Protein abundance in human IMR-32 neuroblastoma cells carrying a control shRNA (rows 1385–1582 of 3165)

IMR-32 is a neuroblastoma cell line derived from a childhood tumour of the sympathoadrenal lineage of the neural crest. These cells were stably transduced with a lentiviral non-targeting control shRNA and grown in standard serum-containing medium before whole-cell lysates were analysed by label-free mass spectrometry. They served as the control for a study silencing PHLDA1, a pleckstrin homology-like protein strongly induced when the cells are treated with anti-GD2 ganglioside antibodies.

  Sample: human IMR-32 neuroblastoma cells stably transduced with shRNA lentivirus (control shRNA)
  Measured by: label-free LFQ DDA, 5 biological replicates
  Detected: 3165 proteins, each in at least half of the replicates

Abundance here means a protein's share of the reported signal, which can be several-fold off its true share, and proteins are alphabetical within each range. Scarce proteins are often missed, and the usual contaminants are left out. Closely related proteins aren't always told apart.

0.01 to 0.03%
Gene	Accession
AAAS	Q9NRG9
AARS1	P49588
AARSD1	Q9BTE6
ADD1	P35611
ADISSP	Q9GZN8
ADK	P55263
ADNP	Q9H2P0
AFDN	J3KN01
AHCYL1	O43865
ALDH1B1	P30837
ALDH3A2	P51648
AP2M1	Q96CW1
APC	P25054
ARHGEF5	Q12774
ARL3	P36405
ARPP19	P56211
ATOX1	O00244
BAZ1B	Q9UIG0
BID	P55957
BZW1	Q7L1Q6
CAD	P27708
CALD1	Q05682
CAP2	P40123
CARM1	Q86X55
CCDC124	Q96CT7
CDC42BPG	Q6DT37
CFL2	Q9Y281
CHLSN	Q9BRJ6
CIAPIN1	Q6FI81
CLVS2	Q5SYC1
CNRIP1	Q96F85
COG2	Q14746
COPB2	P35606
COPS2	P61201
COPS6	Q7L5N1
COPZ1	P61923
COX17	Q14061
CSTF3	Q12996
CTSC	P53634
CTTN	Q14247
CUL3	Q13618
CWC27	Q6UX04
CYB5A	P00167
CYFIP1	Q7L576
DCAKD	Q8WVC6
DCP1A	Q9NPI6
DDX46	A0A0C4DG89
DECR1	Q16698
DHFR	P00374
DIAPH1	O60610
DNAH10	Q8IVF4
DNAJA2	O60884
DNAJC2	Q99543
DNM1L	O00429
DPP3	Q9NY33
DPY30	Q9C005
DRG1	Q9Y295
DYNLT1	P63172
EBF3	Q9H4W6
ECPAS	Q5VYK3
F8	P00451
FAF2	Q96CS3
FAHD1	Q6P587
FAM3C	Q92520
FIP1L1	Q6UN15
FLNA	P21333
FSIP2	Q5CZC0
GABARAP/GABARAPL1	O95166
GNL2	Q13823
GOPC	Q9HD26
GPS1	Q13098
GRSF1	Q12849
GTF3C5	Q9Y5Q8
H0YC42	H0YC42
HDDC2	Q7Z4H3
HIBADH	P31937
HNRNPLL	Q8WVV9
IDE	P14735
IFT25	Q9Y547
ILKAP	Q9H0C8
IRGQ	Q8WZA9
ITPA	Q9BY32
KIF5B	P33176
KRAS	P01116
LMNA	P02545
LRRC40	Q9H9A6
LRRFIP1	Q32MZ4
M6PR	P20645
MARK1	Q9P0L2
MERTK	A0A087WZQ5
MLEC	Q14165
MPDU1	O75352
MRPL15	Q9P015
MRPL4	Q9BYD3
MRPS17	Q9Y2R5
MRPS35	P82673
MRTO4	Q9UKD2
MTA1	Q13330
MTAP	Q13126
MTX1	Q13505
MXRA7	P84157
NAE1	Q13564
NANS	Q9NR45
NBN	O60934
NCOR2	Q9Y618
NDUFA12	Q9UI09
NDUFA9	Q16795
NDUFAF2	Q8N183
NDUFAF4	Q9P032
NDUFB4	O95168
NDUFS7	O75251
NDUFV1	P49821
NOL6	Q9H6R4
NPTN	Q9Y639
NSUN5	Q96P11
PAPOLA	P51003
PARP6	Q2NL67
PDCD6	O75340
PDCD6IP	Q8WUM4
PFDN1	O60925
PGAM5	Q96HS1
PHYHIPL	Q96FC7
PLCG1	P19174
PMPCA	Q10713
POLL	Q9UGP5
POR	P16435
PPIL3	Q9H2H8
PPP4C	P60510
PRPF3	O43395
PRPF31	Q8WWY3
PRPF4	O43172
PRPSAP2	O60256
PSMD12	O00232
PSMD13	Q9UNM6
PSMD14	O00487
PSMD3	O43242
PSMD7	P51665
PTP4A2	Q12974
PTPN11	Q06124
RAB18	Q9NP72
RAB1B	Q9H0U4
RAB3GAP1	Q15042
RAB4A	P20338
RAE1	P78406
RO60	P10155
RPL39P5/RPL39	Q59GN2
RPRD1A	Q96P16
SCAF4	O95104
SDHA	P31040
SEC11A	P67812
SETD5	Q9C0A6
SLC7A1	P30825
SMARCC2	Q8TAQ2
SMC2	O95347
SNAP25	P60880
SNX1	Q13596
SPC24	Q8NBT2
SRP68	Q9UHB9
SRPRB	Q9Y5M8
SYT1	P21579
TBC1D5	Q92609
TBCD	Q9BTW9
TBL1XR1	Q9BZK7
TBX2	Q13207
TCOF1	E7ETY2
TERF2IP	Q9NYB0
TIA1	P31483
TIMM50	Q3ZCQ8
TLX2	O43763
TMCO1	Q9UM00
TMEM43	Q9BTV4
TP53I11	E9PPM1
TTLL12	Q14166
TXN2	Q99757
U2SURP	O15042
UBE2O	Q9C0C9
UBE2S	Q16763
UBQLN2	Q9UHD9
UMPS	P11172
USP11	P51784
VCL	P18206
WDR12	Q9GZL7
XPNPEP1	Q9NQW7
XPO7	Q9UIA9

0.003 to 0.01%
Gene name	Accession
CDKN2C	P42773
CHAMP1	Q96JM3
CSTF2	E7EWR4
DARS2	Q6PI48
DYNC1LI2	O43237
FLOT1	O75955
GDAP1L1	Q96MZ0
HEATR1	Q9H583
NBAS	A2RRP1
NIF3L1	Q9GZT8
PGLS	O95336
PHC2	Q8IXK0
TRMT1	Q9NXH9
UQCRQ	O14949